Uncharacterized protein (LOC100527559), Glycine max [C6T4P6]

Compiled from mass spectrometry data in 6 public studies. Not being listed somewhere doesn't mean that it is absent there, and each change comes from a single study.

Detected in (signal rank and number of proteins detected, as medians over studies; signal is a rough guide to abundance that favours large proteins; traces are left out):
* alternative protein food	rank 530 of 4300 (1 study)
* leaf	rank 640 of 4500 (2 studies, 470 to 800)
* root	rank 940 of 5500 (1 study)
* radicle	rank 710 of 3100 (1 study)
* tofu	rank 920 of 1300 (1 study)